**Proteins in cell-free peritoneal lavage fluid of mice after peritoneal stimulation**

The peritoneal cavity of mice was washed with cold PBS 30 minutes after a peritoneal stimulus, and the cell-free supernatant of the lavage was analysed. These mice keep the transcription factor GATA6 in their macrophages, so they have the large peritoneal macrophage population that GATA6 controls. These macrophages sit free in the cavity and are thought to release soluble repair factors such as fibronectin, which is traditionally viewed as a liver-derived plasma protein, although complement C3 from these cells did not speed remote wound healing.

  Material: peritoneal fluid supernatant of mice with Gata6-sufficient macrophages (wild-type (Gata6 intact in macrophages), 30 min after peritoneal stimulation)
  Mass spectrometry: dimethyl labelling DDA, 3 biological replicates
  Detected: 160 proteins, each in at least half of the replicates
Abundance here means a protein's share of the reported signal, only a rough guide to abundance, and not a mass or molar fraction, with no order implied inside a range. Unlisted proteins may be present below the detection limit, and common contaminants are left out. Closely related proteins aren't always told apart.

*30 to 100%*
Albumin (Alb).

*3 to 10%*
Serotransferrin (Tf).

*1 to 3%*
Complement C3 (C3); Hemopexin (Hpx); Alpha-1-antitrypsin 1-3 (Serpina1c/Serpina1a); Alpha-1-antitrypsin 1-4 (Serpina1d); Serine (or cysteine) peptidase inhibitor, clade A, member 3K (Serpina3k).

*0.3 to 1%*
Alpha-2-HS-glycoprotein (Ahsg); Apolipoprotein A-I (Apoa1); Carboxylesterase 1C (Ces1c); Fibrinogen alpha chain (Fga); Vitamin D-binding protein (Gc); Gelsolin (Gsn); Hemoglobin subunit alpha (Hba); Hemoglobin subunit beta-1 (Hbb-b1/Hbb-b2); Immunoglobulin heavy constant gamma 2B (Ighg2b); Immunoglobulin kappa constant (Igkc); Kininogen-1 (Kng1); Murinoglobulin-1 (Mug1); Pregnancy zone protein (Pzp); Antithrombin-III (Serpinc1); Transthyretin (Ttr).

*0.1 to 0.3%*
Actin, cytoplasmic 1 (Actb); Apolipoprotein A-IV (Apoa4); Ceruloplasmin (Cp); Fibrinogen beta chain (Fgb); Fibrinogen gamma chain (Fgg); Fibronectin (Fn1); Ig gamma-1 chain C region secreted form (Ighg1); Immunoglobulin heavy constant mu (Ighm); Plasminogen (Plg); Alpha-1-antitrypsin 1-2 (Serpina1b); Alpha-1-antitrypsin 1-5 (Serpina1e).

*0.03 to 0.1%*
Fructose-bisphosphate aldolase A (Aldoa); Apolipoprotein A-II (Apoa2); Carbonic anhydrase 3 (Ca3); Coiled-coil domain-containing protein 30 (Ccdc30); Complement factor B (Cfb); Complement factor H (Cfh); Complement factor I (Cfi); Creatine kinase M-type (Ckm); Fetuin-B (Fetub).
Histidine-rich glycoprotein (Hrg); Ig gamma-2A chain C region secreted form (Ighg2c); Ig heavy chain V region AC38 205.12 (Ighv1-31); Immunoglobulin heavy variable 1-81 (Ighv1-81); Ig kappa chain V-II region 26-10 (Igkv1-110); Immunoglobulin kappa chain variable 6-17 (Igkv6-17); Inter-alpha-trypsin inhibitor heavy chain H2 (Itih2); Inter alpha-trypsin inhibitor, heavy chain 4 (Itih4); Laminin subunit beta-3 (Lamb3).
Lumican (Lum); Corticosteroid-binding globulin (Serpina6); Alpha-2-antiplasmin (Serpinf2); Spectrin beta chain, non-erythrocytic 1 (Sptbn1/Sptb).

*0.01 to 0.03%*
Adiponectin (Adipoq); Afamin (Afm); Angiotensinogen (Agt); tRNA endonuclease ANKZF1 (Ankzf1); Apolipoprotein E (Apoe); Beta-2-glycoprotein 1 (Apoh); Arrestin domain-containing protein 2 (Arrdc2); Complement C4-B (C4b); Dual specificity protein phosphatase CDC14B (Cdc14b); Complement factor D (Cfd); Clusterin (Clu).
Prothrombin (F2); Glyceraldehyde-3-phosphate dehydrogenase (Gapdh); Glutathione peroxidase 3 (Gpx3); H-2 class I histocompatibility antigen, Q10 alpha chain (H2-Q10); Ig gamma-3 chain C region (Ighg3); Immunoglobulin heavy variable 1-82 (Ighv1-82); Ig kappa chain V-III region PC 2154 (Igkv3-7); Ig kappa chain V-VI region J539 (Igkv4-86); Immunoglobulin kappa variable 5-39 (Igkv5-39); Immunoglobulin kappa chain variable 8-30 (Igkv8-30); Interleukin-1 receptor accessory protein (Il1rap).
Inhibitor of carbonic anhydrase (Inhca); Inter-alpha-trypsin inhibitor heavy chain H1 (Itih1); Plasma kallikrein (Klkb1); Leukemia inhibitory factor receptor (Lifr); Leucine-rich HEV glycoprotein (Lrg1); Major urinary protein 18 (Mup18/Mup6/Mup17/…); Protocadherin beta-8 (Pcdhb8); Serine protease inhibitor A3M (Serpina3m); Serine (or cysteine) peptidase inhibitor, clade A, member 3N (Serpina3n); Plasma protease C1 inhibitor (Serping1); Sorting nexin-18 (Snx18).
Superoxide dismutase [Cu-Zn] (Sod1); Unc-13 homolog B (Unc13b); Vacuolar protein sorting 13D (Vps13d); Zinc finger protein 936 (Zfp936).

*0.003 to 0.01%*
Actin, aortic smooth muscle (Acta2/Actg2/Acta1/…); A-kinase anchor protein 9 (Akap9); Protein AMBP (Ambp); Pancreatic alpha-amylase 2a5 (Amy2a5/Amy1); Zinc-alpha-2-glycoprotein (Azgp1); Complement C5 (C5); Complement component C8 alpha chain (C8a); Complement component C9 (C9); Carboxylic ester hydrolase (Ces1b); Properdin (Cfp); Centriolin (Cntrl); Carboxypeptidase N subunit 2 (Cpn2).
Elongation factor 1-alpha 1 (Eef1a1/Eef1a2); Epidermal growth factor receptor (Egfr); Alpha-enolase (Eno1); Beta-enolase (Eno3); Ewing's tumor-associated antigen 1 homolog (Etaa1); Coagulation factor XIII A chain (F13a1); Coagulation factor XIII B chain (F13b); Protein FAM91A1 (Fam91a1); Phosphatidylinositol-glycan-specific phospholipase D (Gpld1); Hepatocyte growth factor activator serine protease (Hgfac); Heat shock cognate 71 kDa protein (Hspa8/Hspa2); Immunoglobulin heavy constant alpha (Igha).
Immunoglobulin heavy variable 6-3 (Ighv6-3); Ig kappa chain V-V region HP 93G7 (Igkv10-95); Immunoglobulin kappa chain variable 12-41 (Igkv12-41); Inter-alpha-trypsin inhibitor heavy chain H3 (Itih3); L-lactate dehydrogenase A chain (Ldha); Mannose-binding protein C (Mbl2); Mortality factor 4-like protein 2 (Morf4l2); NACHT, LRR and PYD domains-containing protein 4C (Nlrp4c/Nlrp4e); Ig lambda-1 chain C region (P01843); Pyruvate kinase PKM (Pkm); Phospholipid transfer protein (Pltp); Mismatch repair endonuclease PMS2 (Pms2).
Serum paraoxonase/arylesterase 1 (Pon1); Peptidyl-prolyl cis-trans isomerase A (Ppia); Sulfhydryl oxidase 1 (Qsox1); Succinate dehydrogenase assembly factor 2, mitochondrial (Sdhaf2); Selenoprotein P (Selenop); Heparin cofactor 2 (Serpind1); Nesprin-1 (Syne1); Triosephosphate isomerase (Tpi1); Titin (Ttn).

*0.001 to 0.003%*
Alpha-1B-glycoprotein (A1bg); Serum amyloid P-component (Apcs); Apolipoprotein C-III (Apoc3); Apolipoprotein D (Apod); Complement C1q subcomponent subunit B (C1qb); Complement component C8 beta chain (C8b); Carboxypeptidase N catalytic chain (Cpn1); Cathepsin B (Ctsb); Extracellular matrix protein 1 (Ecm1); Coagulation factor XII (F12); Fibulin-1 (Fbln1); Ferritin light chain 1 (Ftl1); Insulin-like growth factor-binding protein complex acid labile subunit (Igfals).
Ig heavy chain V region 102 (Ighv1-74); Immunoglobulin heavy variable 4-1 (Ighv4-1); Immunoglobulin kappa variable 1-135 (Igkv1-135); Immunoglobulin kappa variable 4-57 (Igkv4-57); Kininogen 2 (Kng2); Mitotic spindle assembly checkpoint protein MAD1 (Mad1l1); Programmed cell death 6-interacting protein (Pdcd6ip); Phosphoglycerate kinase 1 (Pgk1/Pgk2); Parvalbumin alpha (Pvalb).

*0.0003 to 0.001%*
CD5 antigen-like (Cd5l).

Values are each protein's percentage share of the total signal, not absolute amounts. The fluid is dominated by classic plasma proteins made by the liver: albumin, transferrin, several alpha-1-antitrypsin forms, complement C3, hemopexin, apolipoproteins and fibrinogen chains. Haemoglobin chains and small amounts of muscle creatine kinase and beta-enolase point to some blood and tissue carried into the lavage. Fibronectin and C3 are present, but in this fluid their source, liver-derived plasma or local macrophages, cannot be told apart.